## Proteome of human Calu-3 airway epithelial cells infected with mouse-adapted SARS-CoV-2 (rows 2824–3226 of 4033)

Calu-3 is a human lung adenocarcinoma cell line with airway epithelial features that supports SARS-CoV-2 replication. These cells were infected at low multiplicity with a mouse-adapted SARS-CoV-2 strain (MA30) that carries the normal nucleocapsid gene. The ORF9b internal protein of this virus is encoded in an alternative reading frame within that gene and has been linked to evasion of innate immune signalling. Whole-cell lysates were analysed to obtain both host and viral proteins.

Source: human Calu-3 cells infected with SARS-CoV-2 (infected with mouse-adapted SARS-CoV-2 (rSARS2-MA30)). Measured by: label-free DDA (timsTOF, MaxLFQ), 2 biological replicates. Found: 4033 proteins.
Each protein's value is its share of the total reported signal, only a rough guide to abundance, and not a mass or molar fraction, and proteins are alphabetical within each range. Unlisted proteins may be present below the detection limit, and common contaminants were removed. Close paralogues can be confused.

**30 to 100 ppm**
AAK1, AP2-associated protein kinase 1
ABHD12, Lysophosphatidylserine lipase ABHD12
ACAD8, Isobutyryl-CoA dehydrogenase, mitochondrial
ACADM, Medium-chain specific acyl-CoA dehydrogenase, mitochondrial
ACBD3, Golgi resident protein GCP60
ACSF3, Malonate--CoA ligase ACSF3, mitochondrial
ADCK5, Uncharacterized aarF domain-containing protein kinase 5
ADGRE5, Adhesion G protein-coupled receptor E5
ADGRF1, Adhesion G-protein coupled receptor F1
ADGRG1, Adhesion G-protein coupled receptor G1
AFG2A, ATPase family gene 2 protein homolog A
AGPAT1, 1-acyl-sn-glycerol-3-phosphate acyltransferase alpha
AIFM2, Ferroptosis suppressor protein 1
ANKRD28, Serine/threonine-protein phosphatase 6 regulatory ankyrin repeat subunit A
ANKZF1, tRNA endonuclease ANKZF1
ANO6, Anoctamin-6
APOL1, Apolipoprotein L1
APOOL, MICOS complex subunit MIC27
ARFGEF3, Brefeldin A-inhibited guanine nucleotide-exchange protein 3
ARFRP1, ADP-ribosylation factor-related protein 1
ARHGAP12, Rho GTPase-activating protein 12
ARHGAP26, Rho GTPase-activating protein 26
ARHGAP27, Rho GTPase-activating protein 27
ARHGAP29, Rho GTPase-activating protein 29
ARID1A, AT-rich interactive domain-containing protein 1A
ARL2BP, ADP-ribosylation factor-like protein 2-binding protein
ARMC1, Armadillo repeat-containing protein 1
ASAP2, Arf-GAP with SH3 domain, ANK repeat and PH domain-containing protein 2
ASCC3, Activating signal cointegrator 1 complex subunit 3
ASMTL, Probable bifunctional dTTP/UTP pyrophosphatase/methyltransferase protein
ATP13A1, Endoplasmic reticulum transmembrane helix translocase
ATP13A3, Polyamine-transporting ATPase 13A3
ATP6V1E1, V-type proton ATPase subunit E 1
ATPAF1, ATP synthase mitochondrial F1 complex assembly factor 1
ATRX, Transcriptional regulator ATRX
AURKB, Aurora kinase B
AXL, Tyrosine-protein kinase receptor UFO
BAG5, BAG family molecular chaperone regulator 5
BAZ1B, Tyrosine-protein kinase BAZ1B
BCAS2, Pre-mRNA-splicing factor SPF27
BRAT1, Integrator complex assembly factor BRAT1
BRD2, Bromodomain-containing protein 2
C1GALT1, Glycoprotein-N-acetylgalactosamine 3-beta-galactosyltransferase 1
C1GALT1C1, C1GALT1-specific chaperone 1
CA2, Carbonic anhydrase 2
CA9, Carbonic anhydrase 9
CAPN5, Calpain-5
CASP3, Caspase-3
CBR4, 3-oxoacyl-[acyl-carrier-protein] reductase
CBS, Cystathionine beta-synthase
CBX1, Chromobox protein homolog 1
CCDC22, Coiled-coil domain-containing protein 22
CCDC97, Coiled-coil domain-containing protein 97
CDC42BPB, Serine/threonine-protein kinase MRCK beta
CDK5RAP3, CDK5 regulatory subunit-associated protein 3
CDK7, Cyclin-dependent kinase 7
CDK9, Cyclin-dependent kinase 9
CEMIP, Cell migration-inducing and hyaluronan-binding protein
CGAS, Cyclic GMP-AMP synthase
CHCHD2, Coiled-coil-helix-coiled-coil-helix domain-containing protein 2
CHM, Rab proteins geranylgeranyltransferase component A 1
CHRAC1, Chromatin accessibility complex protein 1
CIRBP, Cold-inducible RNA-binding protein
CISD1, CDGSH iron-sulfur domain-containing protein 1
CIT, Citron Rho-interacting kinase
CLCC1, Chloride channel CLIC-like protein 1
CLPX, ATP-dependent clpX-like chaperone, mitochondrial
CNOT11, CCR4-NOT transcription complex subunit 11
CNOT2, CCR4-NOT transcription complex subunit 2
COBLL1, Cordon-bleu protein-like 1
COG2, Conserved oligomeric Golgi complex subunit 2
COG3, Conserved oligomeric Golgi complex subunit 3
COMMD2, COMM domain-containing protein 2
COMMD4, COMM domain-containing protein 4
COMTD1, Catechol O-methyltransferase domain-containing protein 1
COX7A2, Cytochrome c oxidase subunit 7A2, mitochondrial
COX7A2L, Cytochrome c oxidase subunit 7A2-like, mitochondrial
CRTAP, Cartilage-associated protein
CRYZL1, Quinone oxidoreductase-like protein 1
CUL4A, Cullin-4A
CXADR, Coxsackievirus and adenovirus receptor
CZIB, CXXC motif containing zinc binding protein
DAGLB, Diacylglycerol lipase-beta
DALRD3, DALR anticodon-binding domain-containing protein 3
DBT, Lipoamide acyltransferase component of branched-chain alpha-keto acid dehydrogenase complex, mitochondrial
DCP1A, mRNA-decapping enzyme 1A
DDB2, DNA damage-binding protein 2
DDHD2, Triacylglycerol hydrolase DDHD2
DDRGK1, DDRGK domain-containing protein 1
DDX20, Probable ATP-dependent RNA helicase DDX20
DDX52, Probable ATP-dependent RNA helicase DDX52
DENND4C, DENN domain-containing protein 4C
DGLUCY, D-glutamate cyclase, mitochondrial
DGUOK, Deoxyguanosine kinase, mitochondrial
DHRSX, Polyprenol dehydrogenase
DHX16, Pre-mRNA-splicing factor ATP-dependent RNA helicase DHX16
DHX37, Probable ATP-dependent RNA helicase DHX37
DLG3, Disks large homolog 3
DNAJA3, DnaJ homolog subfamily A member 3, mitochondrial
DNAJC11, DnaJ homolog subfamily C member 11
DNAJC7, DnaJ homolog subfamily C member 7
DNAJC8, DnaJ homolog subfamily C member 8
DNM1, Dynamin-1
DNMT1, DNA (cytosine-5)-methyltransferase 1
DUSP12, Dual specificity protein phosphatase 12
ELP2, Elongator complex protein 2
ENAH, Protein enabled homolog
ENSA, Alpha-endosulfine
EPHX4, Epoxide hydrolase 4
ERI3, ERI1 exoribonuclease 3
EXOC1, Exocyst complex component 1
EXOC6, Exocyst complex component 6
EXOC6B, Exocyst complex component 6B
EXOSC4, Exosome complex component RRP41
EXOSC7, Exosome complex component RRP42
FADS1, Acyl-CoA (8-3)-desaturase
FASTKD2, FAST kinase domain-containing protein 2, mitochondrial
FCHO2, F-BAR domain only protein 2
FHIP1A, FHF complex subunit HOOK-interacting protein 1A
FHL2, Four and a half LIM domains protein 2
FKBP5, Peptidyl-prolyl cis-trans isomerase FKBP5
FLVCR1, Choline/ethanolamine transporter FLVCR1
FRRS1, Ferric-chelate reductase 1
FRYL, Protein furry homolog-like
FSCN1, Fascin
GABPA, GA-binding protein alpha chain
GAK, Cyclin-G-associated kinase
GALNT1, Polypeptide N-acetylgalactosaminyltransferase 1
GALNT14, Polypeptide N-acetylgalactosaminyltransferase 14
GALNT5, Polypeptide N-acetylgalactosaminyltransferase 5
GALNT6, Polypeptide N-acetylgalactosaminyltransferase 6
GAN, Gigaxonin
GATAD2B, Transcriptional repressor p66-beta
GCDH, Glutaryl-CoA dehydrogenase, mitochondrial
GCLM, Glutamate--cysteine ligase regulatory subunit
GDA, Guanine deaminase
GDAP1, Ganglioside-induced differentiation-associated protein 1
GDF15, Growth/differentiation factor 15
GFM2, Ribosome-releasing factor 2, mitochondrial
GGPS1, Geranylgeranyl pyrophosphate synthase
GHDC, GH3 domain-containing protein
GLA, Alpha-galactosidase A
GLDC, Glycine dehydrogenase (decarboxylating), mitochondrial
GNE, Bifunctional UDP-N-acetylglucosamine 2-epimerase/N-acetylmannosamine kinase
GNL2, Nucleolar GTP-binding protein 2
GOLGA5, Golgin subfamily A member 5
GOPC, Golgi-associated PDZ and coiled-coil motif-containing protein
GPT2, Alanine aminotransferase 2
GRK2, Beta-adrenergic receptor kinase 1
GSK3B, Glycogen synthase kinase-3 beta
GSTM1, Glutathione S-transferase Mu 1
GTF2H4, General transcription factor IIH subunit 4
GTF3C3, General transcription factor 3C polypeptide 3
H1-4, Histone H1.4
H2AC6, Histone H2A type 1-C
HARS2, Histidine--tRNA ligase, mitochondrial
HCCS, Holocytochrome c-type synthase
HEATR3, HEAT repeat-containing protein 3
HLTF, Helicase-like transcription factor
HMG20A, High mobility group protein 20A
HNF1B, Hepatocyte nuclear factor 1-beta
HS1BP3, HCLS1-binding protein 3
HTATSF1, 17S U2 SnRNP complex component HTATSF1
HTRA2, Serine protease HTRA2, mitochondrial
HTT, Huntingtin
IMP4, U3 small nucleolar ribonucleoprotein protein IMP4
IMPDH1, Inosine-5'-monophosphate dehydrogenase 1
IQGAP3, Ras GTPase-activating-like protein IQGAP3
IRF6, Interferon regulatory factor 6
ISOC2, Isochorismatase domain-containing protein 2
JAGN1, Protein jagunal homolog 1
JMJD6, Bifunctional arginine demethylase and lysyl-hydroxylase JMJD6
KCMF1, E3 ubiquitin-protein ligase KCMF1
KCTD9, BTB/POZ domain-containing protein KCTD9
KIAA2013, Uncharacterized protein KIAA2013
KIF21A, Kinesin-like protein KIF21A
KIF23, Kinesin-like protein KIF23
KIF3B, Kinesin-like protein KIF3B
KIFBP, KIF-binding protein
LAMB2, Laminin subunit beta-2
LAMTOR3, Ragulator complex protein LAMTOR3
LARP4B, La-related protein 4B
LAS1L, Ribosomal biogenesis protein LAS1L
LEO1, RNA polymerase-associated protein LEO1
LIG3, DNA ligase 3
LLPH, Protein LLP homolog
LRRC1, Leucine-rich repeat-containing protein 1
LRRC41, Leucine-rich repeat-containing protein 41
LSM12, Protein LSM12
LSM6, U6 snRNA-associated Sm-like protein LSm6
LSM8, U6 snRNA-associated Sm-like protein LSm8
MAGED2, Melanoma-associated antigen D2
MAN1B1, Endoplasmic reticulum mannosyl-oligosaccharide 1,2-alpha-mannosidase
MANBA, Beta-mannosidase
MAP1S, Microtubule-associated protein 1S
MAP4K5, Mitogen-activated protein kinase kinase kinase kinase 5
MARCHF5, E3 ubiquitin-protein ligase MARCHF5
MBP, Myelin basic protein
MDN1, Midasin
MED23, Mediator of RNA polymerase II transcription subunit 23
METTL1, tRNA (guanine-N(7)-)-methyltransferase
METTL13, eEF1A lysine and N-terminal methyltransferase
METTL15, 12S rRNA N(4)-cytidine methyltransferase METTL15
MFF, Mitochondrial fission factor
MFSD6, Major facilitator superfamily domain-containing protein 6
MGAT4B, Alpha-1,3-mannosyl-glycoprotein 4-beta-N-acetylglucosaminyltransferase B
MICAL2, [F-actin]-monooxygenase MICAL2
MICALL2, MICAL-like protein 2
MICU1, Calcium uptake protein 1, mitochondrial
MKI67, Proliferation marker protein Ki-67
MLH1, DNA mismatch repair protein Mlh1
MPRIP, Myosin phosphatase Rho-interacting protein
MRI1, Methylthioribose-1-phosphate isomerase
MRPL16, Large ribosomal subunit protein uL16m
MRPL2, Large ribosomal subunit protein uL2m
MRPS31, Small ribosomal subunit protein mS31
MSTO1, Protein misato homolog 1
MTOR, Serine/threonine-protein kinase mTOR
MYO5A, Unconventional myosin-Va
NAA40, N-alpha-acetyltransferase 40
NAALADL2, Inactive N-acetylated-alpha-linked acidic dipeptidase-like protein 2
NADSYN1, Glutamine-dependent NAD(+) synthetase
NAPG, Gamma-soluble NSF attachment protein
NAT14, Probable N-acetyltransferase 14
NDUFB1, NADH dehydrogenase [ubiquinone] 1 beta subcomplex subunit 1
NECTIN3, Nectin-3
NELFE, Negative elongation factor E
NF2, Merlin
NFKB2, Nuclear factor NF-kappa-B p100 subunit
NOC4L, Nucleolar complex protein 4 homolog
NOL11, Nucleolar protein 11
NR2F2, COUP transcription factor 2
NUDT3, Diphosphoinositol polyphosphate phosphohydrolase 1
NUP107, Nuclear pore complex protein Nup107
NUP210, Nuclear pore membrane glycoprotein 210
ORC2, Origin recognition complex subunit 2
ORC4, Origin recognition complex subunit 4
OSBPL1A, Oxysterol-binding protein-related protein 1
P3H1, Prolyl 3-hydroxylase 1
P4HA2, Prolyl 4-hydroxylase subunit alpha-2
PAK1, Serine/threonine-protein kinase PAK 1
PALS2, Protein PALS2
PARP9, Protein mono-ADP-ribosyltransferase PARP9
PATJ, InaD-like protein
PCID2, PCI domain-containing protein 2
PDIA5, Protein disulfide-isomerase A5
PDLIM2, PDZ and LIM domain protein 2
PDP1, [Pyruvate dehydrogenase [acetyl-transferring]]-phosphatase 1, mitochondrial
PDPR, Pyruvate dehydrogenase phosphatase regulatory subunit, mitochondrial
PELO, Protein pelota homolog
PGM2L1, Glucose 1,6-bisphosphate synthase
PHF14, PHD finger protein 14
PHKA2, Phosphorylase b kinase regulatory subunit alpha, liver isoform
PIGO, GPI ethanolamine phosphate transferase 3, catalytic subunit
PIK3CA, Phosphatidylinositol 4,5-bisphosphate 3-kinase catalytic subunit alpha isoform
PIK3CB, Phosphatidylinositol 4,5-bisphosphate 3-kinase catalytic subunit beta isoform
PITPNA, Phosphatidylinositol transfer protein alpha isoform
PLAU, Urokinase-type plasminogen activator
PLOD1, Procollagen-lysine,2-oxoglutarate 5-dioxygenase 1
PMPCB, Mitochondrial-processing peptidase subunit beta
PNO1, RNA-binding protein PNO1
PNPLA6, Patatin-like phospholipase domain-containing protein 6
POLR2A, DNA-directed RNA polymerase II subunit RPB1
POLR2C, DNA-directed RNA polymerase II subunit RPB3
POMK, Protein O-mannose kinase
POP1, Ribonucleases P/MRP protein subunit POP1
PPFIA1, Liprin-alpha-1
PPIL1, Peptidyl-prolyl cis-trans isomerase-like 1
PPOX, Protoporphyrinogen oxidase
PPP1R37, Protein phosphatase 1 regulatory subunit 37
PRAG1, Inactive tyrosine-protein kinase PRAG1
PRKCD, Protein kinase C delta type
PRSS22, Brain-specific serine protease 4
PRXL2B, Prostamide/prostaglandin F synthase
PSMD9, 26S proteasome non-ATPase regulatory subunit 9
PSME4, Proteasome activator complex subunit 4
PTGR2, Prostaglandin reductase 2
PTPMT1, Phosphatidylglycerophosphatase and protein-tyrosine phosphatase 1
PUDP, Pseudouridine-5'-phosphatase
PUM2, Pumilio homolog 2
PURA, Transcriptional activator protein Pur-alpha
PUS7, Pseudouridylate synthase 7 homolog
QRICH1, Transcriptional regulator QRICH1
RAB22A, Ras-related protein Rab-22A
RACGAP1, Rac GTPase-activating protein 1
RAD50, DNA repair protein RAD50
RALGAPB, Ral GTPase-activating protein subunit beta
RBBP9, Serine hydrolase RBBP9
RBFOX2, RNA binding protein fox-1 homolog 2
RBM10, RNA-binding protein 10
RBM27, RNA-binding protein 27
REL, Proto-oncogene c-Rel
RFC3, Replication factor C subunit 3
RHOF, Rho-related GTP-binding protein RhoF
RICTOR, Rapamycin-insensitive companion of mTOR
ROCK1, Rho-associated protein kinase 1
ROR1, Inactive tyrosine-protein kinase transmembrane receptor ROR1
RP2, Protein XRP2
RPAP1, RNA polymerase II-associated protein 1
RPL22L1, Ribosomal protein eL22-like
RRM1, Ribonucleoside-diphosphate reductase large subunit
RRP9, U3 small nucleolar RNA-interacting protein 2
RTN4IP1, NAD(P)H oxidoreductase RTN4IP1, mitochondrial
S100A6, Protein S100-A6
SAFB2, Scaffold attachment factor B2
SBF1, Myotubularin-related protein 5
SCFD2, Sec1 family domain-containing protein 2
SCIN, Scinderin
SCPEP1, Retinoid-inducible serine carboxypeptidase
SCYL1, N-terminal kinase-like protein
SCYL3, Protein-associating with the carboxyl-terminal domain of ezrin
SEC61B, Protein transport protein Sec61 subunit beta
SENP3, Sentrin-specific protease 3
SETD7, Histone-lysine N-methyltransferase SETD7
SGK2, Serine/threonine-protein kinase Sgk2
SLC25A6, ADP/ATP translocase 3
SLC27A4, Long-chain fatty acid transport protein 4
SLC30A1, Proton-coupled zinc antiporter SLC30A1
SLC35A2, UDP-galactose translocator
SLC35B1, Solute carrier family 35 member B1
SLC67A1, Solute carrier family 67 member A1
SLFN5, Schlafen family member 5
SLK, STE20-like serine/threonine-protein kinase
SMARCA4, SWI/SNF-related matrix-associated actin-dependent regulator of chromatin subfamily A member 4
SMARCD2, SWI/SNF-related matrix-associated actin-dependent regulator of chromatin subfamily D member 2
SMARCE1, SWI/SNF-related matrix-associated actin-dependent regulator of chromatin subfamily E member 1
SORBS3, Vinexin
SOWAHC, Ankyrin repeat domain-containing protein SOWAHC
SP110, Sp110 nuclear body protein
SPINT2, Kunitz-type protease inhibitor 2
SRFBP1, Serum response factor-binding protein 1
SRSF6, Serine/arginine-rich splicing factor 6
STARD4, StAR-related lipid transfer protein 4
STK3, Serine/threonine-protein kinase 3
STRIP1, Striatin-interacting protein 1
STRN3, Striatin-3
STX16, Syntaxin-16
STXBP1, Syntaxin-binding protein 1
STXBP3, Syntaxin-binding protein 3
SUPT6H, Transcription elongation factor SPT6
SVIL, Supervillin
TAPBP, Tapasin
TARS2, Threonine--tRNA ligase, mitochondrial
TBC1D24, TBC1 domain family member 24
TBC1D4, TBC1 domain family member 4
TBC1D8B, TBC1 domain family member 8B
TBK1, Serine/threonine-protein kinase TBK1
TEAD1, Transcriptional enhancer factor TEF-1
TEFM, Transcription elongation factor, mitochondrial
TGFBI, Transforming growth factor-beta-induced protein ig-h3
TIA1, Cytotoxic granule associated RNA binding protein TIA1
TIMM13, Mitochondrial import inner membrane translocase subunit Tim13
TJP1, Tight junction protein 1
TMBIM6, Bax inhibitor 1
TMEM102, Transmembrane protein 102
TMEM106B, Transmembrane protein 106B
TMEM165, Putative divalent cation/proton antiporter TMEM165
TMEM41B, Transmembrane protein 41B
TMPRSS4, Transmembrane protease serine 4
TMT1B, Thiol S-methyltransferase TMT1B
TNPO2, Transportin-2
TPM4, Tropomyosin alpha-4 chain
TPMT, Thiopurine S-methyltransferase
TPRKB, EKC/KEOPS complex subunit TPRKB
TRIM2, Tripartite motif-containing protein 2
TRIM21, E3 ubiquitin-protein ligase TRIM21
TRIM47, E3 ubiquitin-protein ligase TRIM47
TRIP13, Pachytene checkpoint protein 2 homolog
TRRAP, Transformation/transcription domain-associated protein
TTC1, Tetratricopeptide repeat protein 1
TXNRD2, Thioredoxin reductase 2, mitochondrial
TYMP, Thymidine phosphorylase
UAP1L1, UDP-N-acetylhexosamine pyrophosphorylase-like protein 1
UBE2A, Ubiquitin-conjugating enzyme E2 A
UBE2O, (E3-independent) E2 ubiquitin-conjugating enzyme
UBE3C, Ubiquitin-protein ligase E3C
UBQLN4, Ubiquilin-4
UEVLD, Ubiquitin-conjugating enzyme E2 variant 3
UGT1A10, UDP-glucuronosyltransferase 1A10
UPP1, Uridine phosphorylase 1
VEZT, Vezatin
VIRMA, Protein virilizer homolog
VMA21, Vacuolar ATPase assembly integral membrane protein VMA21
VPS11, Vacuolar protein sorting-associated protein 11 homolog
VPS16, Vacuolar protein sorting-associated protein 16 homolog
VPS35L, VPS35 endosomal protein-sorting factor-like
VSIG1, V-set and immunoglobulin domain-containing protein 1
WAPL, Wings apart-like protein homolog
WASHC4, WASH complex subunit 4
WASHC5, WASH complex subunit 5
WDR11, WD repeat-containing protein 11
WDR18, WD repeat-containing protein 18
WDR26, WD repeat-containing protein 26
WDR55, WD repeat-containing protein 55
WDR75, WD repeat-containing protein 75
XAB2, Pre-mRNA-splicing factor SYF1
XRN1, 5'-3' exoribonuclease 1
XRN2, 5'-3' exoribonuclease 2
XXYLT1, Xyloside xylosyltransferase 1
YES1, Tyrosine-protein kinase Yes
YTHDC2, 3'-5' RNA helicase YTHDC2
ZMYND8, MYND-type zinc finger-containing chromatin reader ZMYND8
ZNF787, Zinc finger protein 787